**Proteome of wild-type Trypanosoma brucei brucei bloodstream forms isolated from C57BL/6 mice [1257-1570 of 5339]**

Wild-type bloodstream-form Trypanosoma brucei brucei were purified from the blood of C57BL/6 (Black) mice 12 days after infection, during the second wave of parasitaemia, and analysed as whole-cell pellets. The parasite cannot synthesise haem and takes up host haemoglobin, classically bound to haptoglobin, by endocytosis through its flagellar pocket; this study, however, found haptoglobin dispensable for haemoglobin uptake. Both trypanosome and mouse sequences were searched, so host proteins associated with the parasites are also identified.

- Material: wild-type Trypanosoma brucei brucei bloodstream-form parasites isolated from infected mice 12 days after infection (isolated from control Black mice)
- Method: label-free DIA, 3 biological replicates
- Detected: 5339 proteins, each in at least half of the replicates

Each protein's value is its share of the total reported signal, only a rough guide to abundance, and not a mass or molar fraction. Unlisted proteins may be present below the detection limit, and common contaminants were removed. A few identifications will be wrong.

1257. actin, putative (Tb927.11.3880) [82 ppm]
1258. procyclin-associated gene 2 (PAG2) protein, putative (Tb927.10.5690) [82 ppm]
1259. nexin-dynein regulatory complex 4 (Tb927.9.15050) [82 ppm]
1260. TPR-repeat-containing chaperone protein DNAJ, putative (Tb927.10.4900) [82 ppm]
1261. hypothetical protein, conserved (Tb927.11.10090) [82 ppm]
1262. Antithrombin-III (Serpinc1) from Mus musculus [82 ppm]
1263. phospholipid-translocating ATPase, putative (Tb927.4.1510) [82 ppm]
1264. hypothetical protein, conserved (Tb927.9.1710) [82 ppm]
1265. aldehyde dehydrogenase, putative (Tb927.6.4210) [82 ppm]
1266. hypothetical protein, conserved (Tb927.9.9230) [82 ppm]
1267. hypothetical protein, conserved (Tb927.10.9590) [82 ppm]
1268. Apolipoprotein C-III (Apoc3) from Mus musculus [82 ppm]
1269. cyclophilin, putative (Tb927.8.2000) [82 ppm]
1270. 3-ketoacyl-CoA thiolase (Tb927.8.2540) [81 ppm]
1271. vesicle-associated membrane protein, putative (Tb927.9.14080) [81 ppm]
1272. hypothetical protein, conserved (Tb927.11.13520) [81 ppm]
1273. protein phosphatase 1, regulatory subunit, putative (Tb927.5.590) [81 ppm]
1274. kinesin, putative (Tb927.6.4390) [81 ppm]
1275. Kinesin-13 3, putative (Tb927.11.5300) [80 ppm]
1276. predicted tetratricopeptide repeat (TPR) protein (Tb927.11.6710) [80 ppm]
1277. tyrosyl/methionyl-tRNA synthetase, putative (Tb927.8.5330) [80 ppm]
1278. hypothetical protein, conserved (Tb927.5.780) [80 ppm]
1279. Tubulin beta-5 chain (Tubb5) from Mus musculus [80 ppm]
1280. SMP-30/Gluconolaconase/LRE-like region, putative (Tb927.8.5830) [80 ppm]
1281. retrotransposon hot spot protein 2 (RHS2), putative (Tb927.2.380) [80 ppm]
1282. peroxisome assembly protein, putative (Tb11.v5.0427) [80 ppm]
1283. SEP domain containing protein, putative (Tb927.7.2260) [80 ppm]
1284. serine/threonine protein phosphatase 5 (Tb927.10.13670) [80 ppm]
1285. Desmoplakin (Dsp) from Mus musculus [80 ppm]
1286. Histidine phosphatase superfamily (branch 1), putative (Tb927.9.9710) [80 ppm]
1287. leucine-rich repeat protein (LRRP), putative (Tb927.4.1220) [79 ppm]
1288. LEM3 (ligand-effect modulator 3) family / CDC50 family, putative (Tb927.11.13770) [79 ppm]
1289. Mitochondrial import inner membrane translocase subunit TIM62 (Tb927.8.1740) [79 ppm]
1290. cell-division control protein 2 homolog 6, putative (Tb11.v5.0387) [79 ppm]
1291. Component of motile flagella 10 (Tb927.7.2790) [79 ppm]
1292. Nucleolar protein 91 (Tb927.10.1560) [79 ppm]
1293. prefoldin subunit 2, putative (Tb927.11.12680) [78 ppm]
1294. Roadblock/LC7 domain containing protein, putative (Tb927.11.16540) [78 ppm]
1295. Cleavage and polyadenylation specificity factor subunit (Tb927.4.1340) [78 ppm]
1296. hypothetical protein, conserved (Tb927.5.1630) [78 ppm]
1297. Component of motile flagella protein 46 (Tb927.6.5030) [78 ppm]
1298. Cleavage and polyadenylation specificity factor CPSF160, putative (Tb927.11.14560) [78 ppm]
1299. Bifunctional NAD(P)H-hydrate repair enzyme (Tb927.7.3770) [78 ppm]
1300. Alpha-1-acid glycoprotein 1 (Orm1) from Mus musculus [78 ppm]
1301. hypothetical protein, conserved (Tb927.7.510) [78 ppm]
1302. kinetoplast-associated protein 4 isoform 1 (Tb927.10.8950) [77 ppm]
1303. pyruvate dehydrogenase phosphatase, putative (Tb927.5.1660) [77 ppm]
1304. inositol-1(or 4)-monophosphatase 1, putative (Tb927.5.2690) [77 ppm]
1305. zinc finger protein 3 (Tb927.3.720) [77 ppm]
1306. major vault protein, putative (Tb11.v5.0275) [77 ppm]
1307. eukaryotic translation initiation factor 4 gamma 4 (Tb927.11.10560) [77 ppm]
1308. Present in the outer mitochondrial membrane proteome 23 (Tb927.3.1080) [77 ppm]
1309. Junction plakoglobin (Jup) from Mus musculus [77 ppm]
1310. kinetoplastid kinetochore protein 10 (Tb927.11.12410) [77 ppm]
1311. Enriched in surface-labeled proteome protein 24 (Tb927.8.6730) [77 ppm]
1312. zinc finger protein family member, putative (Tb927.9.9450) [77 ppm]
1313. Archaic Translocase of outer membrane 14 kDa subunit (Tb927.11.5600) [77 ppm]
1314. RNA-editing substrate binding complex protein RESC2 (Tb927.2.3800) [77 ppm]
1315. Sperm tail/Sperm tail C-terminal domain containing protein, putative (Tb11.v5.0258) [77 ppm]
1316. hypothetical protein, conserved (Tb927.10.7920) [77 ppm]
1317. Actin, cytoplasmic 1 (Actb/Actg1) from Mus musculus [77 ppm]
1318. Flagellum attachment zone protein 14 (Tb927.8.6980) [77 ppm]
1319. alkyl-dihydroxyacetone phosphate synthase (Tb927.6.1500) [76 ppm]
1320. Apolipoprotein C-II (Apoc2) from Mus musculus [76 ppm]
1321. acetyl-CoA carboxylase (Tb927.8.7100) [76 ppm]
1322. hypothetical protein, conserved (Tb927.3.980) [76 ppm]
1323. U5 small nuclear ribonucleoprotein 200 kDa helicase, putative (Tb927.5.2290) [76 ppm]
1324. hypothetical protein, conserved (Tb927.8.4240) [76 ppm]
1325. enoyl-CoA hydratase/Enoyl-CoA isomerase/3-hydroxyacyl-CoA dehydrogenase, putative (Tb927.2.4130) [76 ppm]
1326. Histone H2B type 2-E (H2bc21/H2bc26/H2bu2) from Mus musculus [76 ppm]
1327. LMBR1-like membrane protein, putative (Tb927.6.1980) [76 ppm]
1328. Sec7 domain containing protein, putative (Tb927.8.1840) [76 ppm]
1329. N-acetyltransferase subunit Nat1, putative (Tb927.10.5670) [76 ppm]
1330. ER membrane protein complex subunit 2 (Tb927.7.6260) [75 ppm]
1331. Immunoglobulin heavy variable 9-1 (Ighv9-1) from Mus musculus [75 ppm]
1332. Archaic translocase of outer membrane 11 kDa subunit (Tb927.10.11030) [75 ppm]
1333. nucleolar GTP-binding protein 1 (Tb927.11.3120) [75 ppm]
1334. hypothetical protein, conserved (Tb927.9.10400) [75 ppm]
1335. expression site-associated gene 2 (ESAG2) protein, putative (Tb927.11.14620) [75 ppm]
1336. Carboxypeptidase B2 (Cpb2) from Mus musculus [75 ppm]
1337. nucleolar RNA-binding protein, putative (Tb927.8.730) [75 ppm]
1338. Present in the outer mitochondrial membrane proteome 24 (Tb927.3.3130) [75 ppm]
1339. Domain of unknown function (DUF3508), putative (Tb927.7.6280) [75 ppm]
1340. Domain of Unknown Function (DUF1042), putative (Tb927.8.4460) [75 ppm]
1341. adenosine monophosphate deaminase, putative, AMP deaminase, putative (Tb927.9.7180) [75 ppm]
1342. ATP-dependent protease ATPase subunit HslU2 (Tb927.11.12230) [74 ppm]
1343. ribosome production factor 2 (Tb927.7.270) [74 ppm]
1344. phosphoglycerate kinase, putative (Tb927.11.2380) [74 ppm]
1345. UDP-Gal or UDP-GlcNAc-dependent glycosyltransferase, putative (Tb927.10.12290) [74 ppm]
1346. hypothetical protein, conserved (Tb927.2.4520) [74 ppm]
1347. hypothetical protein, conserved (Tb927.9.2400) [74 ppm]
1348. hypothetical protein, conserved (Tb927.11.15870) [74 ppm]
1349. ubiquitin carboxyl-terminal hydrolase, putative (Tb927.4.3790) [74 ppm]
1350. hypothetical protein, conserved (Tb11.v5.0232) [74 ppm]
1351. Plasma-membrane choline transporter, putative (Tb11.v5.0578) [74 ppm]
1352. Soluble NSF attachment protein, SNAP, putative (Tb927.11.16080) [74 ppm]
1353. hypothetical protein, conserved (Tb927.9.8810) [74 ppm]
1354. Component of motile flagella 22 (Tb927.11.3360) [74 ppm]
1355. Domain of unknown function (DUF4200), putative (Tb927.11.4550) [74 ppm]
1356. Putative intraflagellar transport protein F6 (Tb927.11.260) [74 ppm]
1357. proteasome beta 7 subunit (Tb927.4.430) [74 ppm]
1358. hypothetical protein, conserved (Tb927.10.7550) [73 ppm]
1359. hexokinase (Tb927.10.2020) [73 ppm]
1360. Immunoglobulin heavy variable 1-62-2 (Ighv1-62-2) from Mus musculus [73 ppm]
1361. hypothetical protein, conserved (Tb927.11.15220) [73 ppm]
1362. hypothetical protein, conserved (Tb927.8.4480) [73 ppm]
1363. ubiquitin-protein ligase, putative (Tb927.8.1590) [73 ppm]
1364. hypothetical protein, conserved (Tb927.6.620) [73 ppm]
1365. hypothetical protein (Tb927.8.1945) [73 ppm]
1366. Unc104-like kinesin, putative (Tb927.11.2490) [73 ppm]
1367. RNA-binding protein Y14 (Tb927.7.1170) [73 ppm]
1368. Domain of unknown function (DUF4201), putative (Tb927.7.4100) [73 ppm]
1369. hypothetical protein, conserved (Tb927.8.4360) [73 ppm]
1370. clathrin coat assembly protein, putative (Tb927.11.4800) [72 ppm]
1371. RNA polymerase-associated protein LEO1, putative (Tb927.9.12900) [72 ppm]
1372. Retinal Maintenance, putative (Tb927.4.1690) [72 ppm]
1373. symplekin, putative (Tb927.4.4930) [72 ppm]
1374. dynein light chain 2 (Tb927.9.12820) [72 ppm]
1375. RNA-binding protein, putative (Tb927.7.1390) [72 ppm]
1376. ATPase family associated with various cellular activities (AAA), putative (Tb927.6.2930) [72 ppm]
1377. protein phoshatase 1, putative (Tb927.4.3560) [72 ppm]
1378. UAA transporter family, putative (Tb927.7.3070) [72 ppm]
1379. mitochondrial carrier protein (Tb927.10.15710) [72 ppm]
1380. hypothetical protein, conserved (Tb927.4.1040) [72 ppm]
1381. microtubule inner protein MC7 (Tb927.8.6230) [72 ppm]
1382. endo-beta-N-acetylglucosaminidase, putative (Tb927.9.3400) [72 ppm]
1383. ADP-ribosylation factor family, putative (Tb927.10.9670) [72 ppm]
1384. Domain of unknown function (DUF4498), putative (Tb927.4.4340) [71 ppm]
1385. zinc finger domain, LSD1 subclass, putative (Tb927.4.4540) [71 ppm]
1386. hypothetical protein, conserved (Tb927.3.5010) [71 ppm]
1387. hypothetical protein, conserved (Tb927.10.5630) [71 ppm]
1388. short-chain dehydrogenase, putative (Tb927.9.14070) [71 ppm]
1389. Cell cycle sequence binding phosphoprotein, putative (Tb927.5.760) [71 ppm]
1390. WD domain, G-beta repeat, putative (Tb927.5.3260) [71 ppm]
1391. AAA ATPase, putative (Tb927.11.13360) [71 ppm]
1392. nuclear movement protein, putative (Tb927.6.2130) [71 ppm]
1393. Right handed beta helix region, putative (Tb927.3.3040) [71 ppm]
1394. hypothetical protein, conserved (Tb927.11.6530) [71 ppm]
1395. microtubule inner protein MC15 (Tb927.3.3200) [71 ppm]
1396. ubiquitin fusion degradation protein, putative (Tb927.10.7790) [71 ppm]
1397. cytosolic leucyl aminopeptidase, putative, metallo-peptidase, Clan MF, Family M17 (Tb927.8.3060) [71 ppm]
1398. Protein arginine N-methyltransferase 7 (PRMT7) from Trypanosoma brucei [71 ppm]
1399. guide RNA-binding protein of 21 kDa (Tb927.11.1710) [71 ppm]
1400. metallo-peptidase, Clan MG, Family M24, aminopeptidase P, putative (Tb927.9.13490) [70 ppm]
1401. chaperone protein DnaJ, putative (Tb927.9.8410) [70 ppm]
1402. WD domain, G-beta repeat, putative (Tb927.6.2860) [70 ppm]
1403. chromatin-remodeling complex atpase chain iswi (Tb927.2.1810) [70 ppm]
1404. Ig kappa chain V-III region ABPC 22/PC 9245 (P01662) from Mus musculus [70 ppm]
1405. ATP-dependent RNA helicase MTR4 (Tb927.10.7440) [70 ppm]
1406. microtubule inner protein MC10 (Tb927.11.10800) [70 ppm]
1407. Nitroreductase family, putative (Tb927.7.2980) [70 ppm]
1408. Putative serine esterase (DUF676), putative (Tb927.11.11710) [70 ppm]
1409. Component of motile flagella 5 (Tb927.2.4810) [70 ppm]
1410. protein transport protein SEC23 (Tb927.8.3660) [70 ppm]
1411. RNA polymerase I second largest subunit (Tb927.11.630) [70 ppm]
1412. hypothetical protein, conserved (Tb927.8.1210) [70 ppm]
1413. Eukaryotic translation initiation factor 4E-4 (Tb927.6.1870) [69 ppm]
1414. chrX additional, unordered contigs, pumillo RNA binding protein PUF1 (Tb10.v4.0033) [69 ppm]
1415. BSD domain containing protein, putative (Tb927.9.3630) [69 ppm]
1416. Ankyrin repeats (3 copies), putative (Tb927.6.4610) [69 ppm]
1417. Tubulin-tyrosine ligase family, putative (Tb927.11.2420) [69 ppm]
1418. NADH-dependent fumarate reductase, putative (Tb927.5.940) [69 ppm]
1419. Domain of unknown function (DUF4200), putative (Tb927.11.15190) [69 ppm]
1420. Kinetochore interacting protein 4 (Tb927.7.3080) [69 ppm]
1421. 50S ribosomal protein L7Ae, putative (Tb927.4.750) [69 ppm]
1422. chrIX additional, unordered contigs, retrotransposon hot spot (RHS) protein, putative (Tb09.v4.0013) from Trypanosoma brucei [69 ppm]
1423. kinesin, putative (Tb927.7.6290) [68 ppm]
1424. Soluble NSF attachment protein, SNAP, putative (Tb927.10.2940) [68 ppm]
1425. signal recognition particle 54 kDa (Tb927.11.5400) [68 ppm]
1426. EF-hand domain pair, putative (Tb927.10.8000) [68 ppm]
1427. SET domain protein 8 (Tb927.10.8060) [68 ppm]
1428. protein transport protein Sec24 (Tb927.3.5420) [68 ppm]
1429. EF-hand domain pair, putative (Tb927.3.1200) [68 ppm]
1430. atp-binding cassette sub-family e member 1 (Tb927.10.1630) [68 ppm]
1431. Mitochondrial import receptor subunit ATOM46 (Tb927.11.7780) [68 ppm]
1432. Immunoglobulin heavy variable 7-3 (Ighv7-3) from Mus musculus [68 ppm]
1433. Uncharacterized protein (Tb927.1.3260) from Trypanosoma brucei [68 ppm]
1434. PBP1-interacting protein XAC1 (XAC1) from Trypanosoma brucei [68 ppm]
1435. SCAMP family, putative (Tb927.11.710) [67 ppm]
1436. eukaryotic translation initiation factor 4 gamma 3 (Tb927.8.4820) [67 ppm]
1437. hypothetical protein, conserved (Tb927.7.5190) [67 ppm]
1438. Nucleolar protein 168 (Tb927.7.2170) [67 ppm]
1439. microtubule inner protein MC9 (Tb927.11.8030) [67 ppm]
1440. hypothetical protein, conserved (Tb927.7.1420) [67 ppm]
1441. CRAL/TRIO domain containing protein, putative (Tb927.8.8340) [67 ppm]
1442. hypothetical protein, conserved (Tb927.10.11530) [67 ppm]
1443. Immunoglobulin heavy variable V1-5 (Ighv1-5) from Mus musculus [67 ppm]
1444. Histone H2A type 1-B (H2ac4/H2ac6/H2ac7/…) from Mus musculus [67 ppm]
1445. Cathepsin S (Ctss) from Mus musculus [67 ppm]
1446. TPR repeat, putative (Tb927.4.920) [67 ppm]
1447. Low-affinity phosphate transporter PHO91 (fragment) (Tb927.11.11160) [67 ppm]
1448. vesicular-fusion protein SEC18, putative (Tb927.11.1680) [67 ppm]
1449. Protein of unknown function (DUF773), putative (Tb927.6.5000) [67 ppm]
1450. Flagellar-associated protein 59, putative (Tb927.4.4130) [66 ppm]
1451. Ribosomal RNA processing protein 41A (Tb927.10.7450) [66 ppm]
1452. twinfilin (Tb927.4.2350) [66 ppm]
1453. hypothetical protein, conserved (Tb927.9.10450) [66 ppm]
1454. Tripartite attachment complex protein 102 (Tb927.7.2390) [66 ppm]
1455. Epidermal growth factor receptor (Egfr) from Mus musculus [66 ppm]
1456. ribosome biogenesis protein, putative (Tb927.10.14680) [66 ppm]
1457. hypothetical protein, conserved (Tb927.6.1990) [66 ppm]
1458. hypothetical protein, conserved (Tb927.11.13270) [66 ppm]
1459. chaperone protein DnaJ, putative (Tb927.10.9840) [66 ppm]
1460. Complement C1q subcomponent subunit C (C1qc) from Mus musculus [66 ppm, seen in 2 of 3]
1461. leucine-rich repeat protein (LRRP), putative (Tb927.11.5040) [66 ppm]
1462. ubiquitin-activating enzyme E1, putative (Tb927.5.3430) [65 ppm]
1463. leucine-rich repeat protein (LRRP), putative (Tb927.1.4180) from Trypanosoma brucei [65 ppm]
1464. E1-like ubiquitin-activating enzyme, putative (Tb927.9.6040) [65 ppm]
1465. hypothetical protein, conserved (Tb927.11.3160) [65 ppm]
1466. hypothetical protein, conserved (Tb927.10.7750) [65 ppm]
1467. hypothetical protein, conserved (Tb927.10.15360) [65 ppm]
1468. ATP-dependent RNA helicase, putative (Tb927.4.3890) [65 ppm]
1469. Nucleoporin NUP152 (Tb927.10.9650) [65 ppm]
1470. NADH-cytochrome b5 reductase, putative (Tb927.7.2700) [65 ppm]
1471. Outer arm dynein light chain 7 (Tb927.10.13110) [65 ppm]
1472. trypanin, putative (Tb11.v5.0271) [65 ppm]
1473. hypothetical protein, conserved (Tb927.5.3250) [65 ppm]
1474. SET domain protein 14 (Tb927.4.3310) [65 ppm]
1475. hypothetical protein, conserved (Tb927.10.12180) [64 ppm]
1476. kinesin E (Tb927.5.2410) [64 ppm]
1477. 65 kDa invariant surface glycoprotein, putative (Tb11.v5.0731) [64 ppm]
1478. transcription elongation factor s-II, putative (Tb927.2.3580) [64 ppm]
1479. hypothetical protein (Tb927.11.11140) [64 ppm]
1480. mitochondrial ATP synthase subunit ATPTB1 (Tb927.10.520) [64 ppm]
1481. Trans-2-enoyl-ACP reductase 2, putative (Tb927.7.7410) [64 ppm]
1482. CMGC/RCK protein kinase, putative (Tb927.3.690) [64 ppm]
1483. Flagellar-associated PapD-like, putative (Tb927.11.6050) [64 ppm]
1484. AMP-activated protein kinase, gamma regulatory subunit (Tb927.10.3700) [64 ppm]
1485. amidohydrolase, putative (Tb927.1.3000) from Trypanosoma brucei [64 ppm]
1486. hypothetical protein, conserved (Tb927.11.7470) [64 ppm]
1487. dynein-associated protein, putative (Tb927.9.14480) [63 ppm]
1488. WW domain containing protein, putative (Tb927.8.5290) [63 ppm]
1489. Inositol hexakisphosphate, putative (Tb927.8.3410) [63 ppm]
1490. hypothetical protein, conserved (Tb927.7.6640) [63 ppm]
1491. hypothetical protein, conserved (Tb927.11.10220) [63 ppm]
1492. Complement C1q subcomponent subunit A (C1qa) from Mus musculus [63 ppm]
1493. hypothetical protein, conserved (Tb927.6.1290) [63 ppm]
1494. Pab1p-dependent poly(A) ribonuclease subunit, putative (Tb927.11.13970) [63 ppm]
1495. N-terminal region of Chorein, a TM vesicle-mediated sorter/Integral peroxisomal membrane peroxin, putative (Tb927.8.5580) [63 ppm]
1496. Ig heavy chain V-III region J606 (P01801) from Mus musculus [63 ppm]
1497. cholinephosphate cytidylyltransferase A, putative (Tb927.10.12810) [63 ppm]
1498. ubiquitin carboxyl-terminal hydrolase, putative (Tb927.9.5520) [63 ppm]
1499. syntaxin, putative (Tb927.10.1830) [63 ppm]
1500. pre-mRNA splicing factor 19 (Tb927.2.5240) [63 ppm]
1501. Kinetoplast polyadenylation factor 5 (Tb927.3.2670) [62 ppm]
1502. paraflagellar rod protein, putative (Tb11.v5.0616) [62 ppm]
1503. flagella associated protein FAP106 (Tb927.11.4880) [62 ppm]
1504. Adenine phosphoribosyltransferase, putative (Tb927.7.1780) [62 ppm]
1505. hypothetical protein, conserved (Tb927.11.7430) [62 ppm]
1506. peroxisomal membrane protein (Pex16), putative (Tb927.9.6450) [62 ppm]
1507. translation initiation factor IF-2, putative (Tb927.2.3780) [62 ppm]
1508. hypothetical protein (Tb06.3A7.960) [62 ppm]
1509. MYND finger, putative (Tb927.4.4670) [62 ppm]
1510. peptidyl-prolyl cis-trans isomerase (Tb927.8.690) [62 ppm]
1511. Ig kappa chain V-III region PC 7175 (P01671) from Mus musculus [62 ppm]
1512. hypothetical protein, conserved (Tb927.8.1230) [62 ppm]
1513. isopentenyl-diphosphate delta-isomerase (type II) (Tb927.9.9000) [62 ppm]
1514. hypothetical protein (Tb927.8.7970) [62 ppm]
1515. Immunoglobulin kappa variable 4-53 (Igkv4-53) from Mus musculus [62 ppm]
1516. Immunoglobulin heavy variable V10-3 (Ighv10-3) from Mus musculus [61 ppm]
1517. tatD related deoxyribonuclease, putative (Tb927.11.6090) [61 ppm]
1518. tetratricopeptide repeat, putative (Tb11.v5.0185) [61 ppm]
1519. pumilio/PUF RNA binding protein 10, putative (Tb927.11.6740) [61 ppm]
1520. CHORD, putative (Tb927.1.3170) from Trypanosoma brucei [61 ppm]
1521. hypothetical protein (Tb927.2.2490) [61 ppm]
1522. invariant surface glycoprotein, putative (Tb927.5.310) [61 ppm]
1523. phospholipid-translocating P-type ATPase (flippase), putative (Tb927.6.3550) [61 ppm]
1524. dihydroorotase, putative (Tb927.8.5630) [61 ppm]
1525. 3'-5' exonuclease (Tb927.8.3710) [61 ppm]
1526. hypothetical protein, conserved (Tb927.11.8230) [61 ppm]
1527. hypothetical protein, conserved (Tb927.10.6840) [61 ppm]
1528. Domain of unknown function (DUF4470)/Domain of unknown function (DUF4471), putative (Tb927.11.1210) [61 ppm]
1529. zinc finger protein, MYND-type, putative (Tb927.11.16670) [61 ppm]
1530. NADH-cytochrome b5 reductase, putative (Tb927.5.1470) [60 ppm]
1531. N-acetyltransferase 2, putative (Tb927.1.4490) from Trypanosoma brucei [60 ppm]
1532. hypothetical protein, conserved (Tb927.9.1350) [60 ppm]
1533. Minicircle replication factor 172 (Tb927.3.2050) [60 ppm]
1534. ubiquitin carboxyl-terminal hydrolase, putative, cysteine peptidase, Clan CA, family C19, putative (Tb927.6.2690) [60 ppm]
1535. cysteine peptidase, Clan CA, family C2, putative (Tb927.10.1890) [60 ppm]
1536. roadblock/LC7 family member, dynein light chain 2B, cytoplasmic, putative, predicted dynein modulator (Tb927.8.6950) [60 ppm]
1537. DNA topoisomerase type IB small subunit (Tb927.9.6940) [60 ppm]
1538. Putative Phosphatase/Protein of unknown function DUF89, putative (Tb927.7.5210) [60 ppm]
1539. phospholipase A1, putative (Tb927.9.12700) [60 ppm]
1540. sarcoplasmic reticulum glycoprotein, putative (Tb927.4.2380) [60 ppm]
1541. Ig lambda-1 chain C region (Iglc1) from Mus musculus [60 ppm]
1542. Present in the outer mitochondrial membrane proteome 12 (Tb927.11.2750) [60 ppm]
1543. hypothetical protein, conserved (Tb927.5.1680) [60 ppm]
1544. regulator of nonsense transcripts 1 (Tb927.5.2140) [60 ppm]
1545. adenosine transporter 2, putative (Tb927.2.6220) [60 ppm]
1546. 40S ribosomal protein S21, putative (Tb927.11.6500) [60 ppm]
1547. protein transport protein Sec24 (Tb927.3.1210) [60 ppm]
1548. hypothetical protein, conserved (Tb927.10.9330) [60 ppm]
1549. Complement component C8 alpha chain (C8a) from Mus musculus [60 ppm]
1550. Outer dynein arm docking complex protein 2, putative (Tb927.11.16090) [60 ppm]
1551. splicing factor 1 (Tb927.10.9400) [59 ppm]
1552. hypothetical protein, conserved (Tb927.6.2210) [59 ppm]
1553. FUN14 family, putative (Tb927.6.4180) [59 ppm]
1554. hypothetical protein, conserved (Tb927.10.820) [59 ppm]
1555. EF-hand domain pair, putative (Tb927.11.8390) [59 ppm]
1556. MORN repeat containing protein (Tb927.10.6230) [59 ppm]
1557. SUMO-interacting motif-containing protein (Tb927.11.11380) [59 ppm]
1558. hypothetical protein, conserved (Tb927.11.5770) [59 ppm]
1559. kelch domain-containing protein (Tb927.11.13460) [59 ppm]
1560. Nuclear poly(A) polymerase 2 (Tb927.7.3780) [59 ppm]
1561. DNA-dependent RNA polymerases, putative (Tb927.11.8890) [59 ppm]
1562. RNA-binding protein, putative (Tb927.7.880) [59 ppm]
1563. mitochondrial carrier protein (Tb927.7.3940) [59 ppm]
1564. pumilio/PUF RNA binding protein 7, putative (Tb927.11.14960) [59 ppm]
1565. Flagellum attachment zone protein 27 (Tb927.9.8350) [58 ppm]
1566. mitochondrial ATP synthase subunit ATPTB6 (Tb927.11.1270) [58 ppm]
1567. cyclic nucleotide-binding domain containing protein, putative (Tb927.11.2140) [58 ppm]
1568. hypothetical protein, conserved (Tb927.9.14100) [58 ppm]
1569. U2 splicing auxiliary factor, putative (Tb927.10.3200) [58 ppm]
1570. Flagellar C1a complex subunit C1a-32, putative (Tb927.10.5430) [58 ppm]